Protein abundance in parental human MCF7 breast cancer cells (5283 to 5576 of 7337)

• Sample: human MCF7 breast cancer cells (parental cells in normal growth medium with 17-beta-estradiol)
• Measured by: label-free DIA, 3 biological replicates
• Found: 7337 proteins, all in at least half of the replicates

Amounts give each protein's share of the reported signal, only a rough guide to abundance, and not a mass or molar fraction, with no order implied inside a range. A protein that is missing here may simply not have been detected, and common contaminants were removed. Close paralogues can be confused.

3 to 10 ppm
gene_name,accession
ABCD1,P33897
ACP6,Q9NPH0
ADARB1,P78563
ADGRG1,Q9Y653
AGPAT2,O15120
AGTRAP,Q6RW13
ANAPC10,Q9UM13
ANAPC16,Q96DE5
ANGPTL1,O95841
ANKRD11,Q6UB99
ANKRD27,Q96NW4
AP3S2,P59780
ARFGEF1,Q9Y6D6
ARHGEF12,Q9NZN5
ARHGEF18,Q6ZSZ5
ARHGEF6,Q15052
ARL15,Q9NXU5
ATG2A,Q2TAZ0
ATP11C,Q8NB49
ATP2A3,Q93084
B4GALT7,Q9UBV7
BAIAP2L1,Q9UHR4
BCL11B,Q9C0K0
BCL2,P10415
BEND3,Q5T5X7
BIRC2,Q13490
BLOC1S4,Q9NUP1
BLOC1S5,Q8TDH9
BLTP3A,Q6BDS2
BRD7,Q9NPI1
BRMS1,Q9HCU9
BTN2A1,Q7KYR7
C14orf119,Q9NWQ9
C19orf25,Q9UFG5
C2CD5,Q86YS7
CACTIN,Q8WUQ7
CAPN15,O75808
CCDC127,Q96BQ5
CCDC85C,A6NKD9
CCNDBP1,O95273
CDC42SE2,Q9NRR3
CDK17,Q00537
CENPF,P49454
CENPK,Q9BS16
CHD6,Q8TD26
CMIP,Q8IY22
CMTR2,Q8IYT2
COQ8B,Q96D53
CRYBG1,Q9Y4K1
CUEDC2,Q9H467
CYFIP2,Q96F07
CYP1B1,Q16678
DDX60,Q8IY21
DEGS1,O15121
DHX35,Q9H5Z1
DMAC1,Q96GE9
DMAC2L,Q99766
DMD,P11532
DMXL1,Q9Y485
DMXL2,Q8TDJ6
DNAJB2,P25686
DNAJC6,O75061
DPH6,Q7L8W6
DPH7,Q9BTV6
DPY19L1,Q2PZI1
DTL,Q9NZJ0
EBAG9,O00559
EDEM3,Q9BZQ6
EHBP1L1,Q8N3D4
EHHADH,Q08426
ELOVL1,Q9BW60
ELP6,Q0PNE2
ENGASE,Q8NFI3
ESPL1,Q14674
F8A1,P23610
FAM234B,A2RU67
FAM76B,Q5HYJ3
FAM89B,Q8N5H3
FBLN1,P23142
FBXO21,O94952
FBXO45,P0C2W1
FERMT1,Q9BQL6
FGFR4,P22455
FHIT,P49789
FIBP,O43427
FLVCR1,Q9Y5Y0
FNBP1L,Q5T0N5
FOXJ3,Q9UPW0
FRMD8,Q9BZ67
FYCO1,Q9BQS8
GALNT1,Q10472
GALT,P07902
GCC2,Q8IWJ2
GGACT,Q9BVM4
GLB1L2,Q8IW92
GLRX,P35754
GLUD2,P49448
GMEB1,Q9Y692
GNE,Q9Y223
GTF2H1,P32780
GTF2H3,Q13889
GTF3C6,Q969F1
GTPBP8,Q8N3Z3
HAUS3,Q68CZ6
HAUS5,O94927
HAUS6,Q7Z4H7
HEATR5A,Q86XA9
HOMER2,Q9NSB8
IFIH1,Q9BYX4
IFRD1,O00458
IFT22,Q9H7X7
IKBKB,O14920
INO80,Q9ULG1
IP6K1,Q92551
IPO13,O94829
ITGA6,P23229
JMY,Q8N9B5
KBTBD2,Q8IY47
KCNAB2,Q13303
KCTD5,Q9NXV2
KDM4B,O94953
KDM5B,Q9UGL1
KDM5C,P41229
KHDRBS3,O75525
KHK,P50053
KIAA1191,Q96A73
LAMA5,O15230
LENG1,Q96BZ8
LIMK1,P53667
LMF1,Q96S06
LPIN3,Q9BQK8
LRP8,Q14114
LRRC42,Q9Y546
MACO1,Q8N5G2
MAP7D3,Q8IWC1
MASTL,Q96GX5
MCEE,Q96PE7
MED6,O75586
MEST,Q5EB52
Mgu,P10746
MICALL1,Q8N3F8
MID1IP1,Q9NPA3
MINK1,Q8N4C8
MYO5A,Q9Y4I1
N4BP1,O75113
NANP,Q8TBE9
NARF,Q9UHQ1
NAT14,Q8WUY8
NBR1,Q14596
NDUFA1,O15239
NDUFAF6,Q330K2
NEIL2,Q969S2
NGLY1,Q96IV0
NME7,Q9Y5B8
NOTCH3,Q9UM47
NPRL3,Q12980
NUDT3,O95989
OSBPL1A,Q9BXW6
P3H4,Q92791
PACS2,Q86VP3
PARVB,Q9HBI1
PBX1,P40424
PDK2,Q15119
PDLIM3,Q53GG5
PEX1,O43933
PHF3,Q92576
PHF8,Q9UPP1
PHKA2,P46019
PHLDA2,Q53GA4
PHLPP2,Q6ZVD8
PIK3C2B,O00750
PIP4K2B,P78356
PKMYT1,Q99640
PLCG2,P16885
PLEKHA5,Q9HAU0
PLXNA1,Q9UIW2
PMM1,Q92871
POLB,P06746
POLR3H,Q9Y535
POMT1,Q9Y6A1
POP5,Q969H6
PPFIBP1,Q86W92
PPP1R11,O60927
PRELID1,Q9Y255
PRKAB2,O43741
PRKACB,P22694
PRKRIP1,Q9H875
PRR14L,Q5THK1
PRR36,Q9H6K5
PUS7L,Q9H0K6
R3HDM1,Q15032
RBFOX2/RBFOX1,O43251
RBM7,Q9Y580
RFX5,P48382
RHBDD2,Q6NTF9
RICTOR,Q6R327
RINT1,Q6NUQ1
RNASEH1,O60930
RNF139,Q8WU17
RNF214,Q8ND24
RNPC3,Q96LT9
RRAS,P10301
SBF1,O95248
SDR39U1,Q9NRG7
SEC11C,Q9BY50
SEPTIN3,Q9UH03
SEPTIN5,Q99719
SERF2,P84101
SETX,Q7Z333
SFXN5,Q8TD22
SHARPIN,Q9H0F6
SHCBP1,Q8NEM2
SIRT6,Q8N6T7
SKP2,Q13309
SLBP,Q14493
SLC25A26,Q70HW3
SLC25A30,Q5SVS4
SLC30A5,Q8TAD4
SLC31A1,O15431
SLC35A1,P78382
SLC38A9,Q8NBW4
SLC9A6,Q92581
SMAD3,P84022
SMARCA1,P28370
SNX11,Q9Y5W9
SNX7,Q9UNH6
SPATA20,Q8TB22
SPECC1,Q5M775
SPICE1,Q8N0Z3
SPTBN5,Q9NRC6
STX8,Q9UNK0
SULF2,Q8IWU5
SUV39H1,O43463
SZRD1,Q7Z422
TADA1,Q96BN2
TAF10,Q12962
TAF5L,O75529
TAF6L,Q9Y6J9
TANC1,Q9C0D5
TBC1D13,Q9NVG8
TBC1D22A,Q8WUA7
TBC1D30,Q9Y2I9
TCF20,Q9UGU0
TCIRG1,Q13488
TDRD7,Q8NHU6
TEAD1,P28347
TFF1,P04155
TGS1,Q96RS0
TIPIN,Q9BVW5
TMEM106B,Q9NUM4
TMEM256,Q8N2U0
TMEM30B,Q3MIR4
TMEM41B,Q5BJD5
TNFRSF10A,O00220
TOB1,P50616
TOP3A,Q13472
TOR2A,Q5JU69
TRIM59,Q8IWR1
TRMT11,Q7Z4G4
TRMT61B,Q9BVS5
TRNAU1AP,Q9NX07
TTF1,Q15361
TTPAL,Q9BTX7
UBIAD1,Q9Y5Z9
UHRF2,Q96PU4
UMAD1,C9J7I0
UPRT,Q96BW1
USF2,Q15853
VKORC1,Q9BQB6
VPS50,Q96JG6
WBP4,O75554
WDR89,Q96FK6
WWC3,Q9ULE0
XPO6,Q96QU8
YEATS2,Q9ULM3
YPEL5,P62699
ZBTB11,O95625
ZBTB21,Q9ULJ3
ZBTB8OS,Q8IWT0
ZFYVE9,O95405
ZGPAT,Q8N5A5
ZMAT2,Q96NC0
ZNF106,Q9H2Y7
ZNF185,O15231
ZNF24,P17028
ZNF316,A6NFI3
ZNF512,Q96ME7
ZNF574,Q6ZN55
ZNF768,Q9H5H4
ZNF787,Q6DD87
ZNF800,Q2TB10
ZNHIT3,Q15649
ZNHIT6,Q9NWK9
ZNRF2,Q8NHG8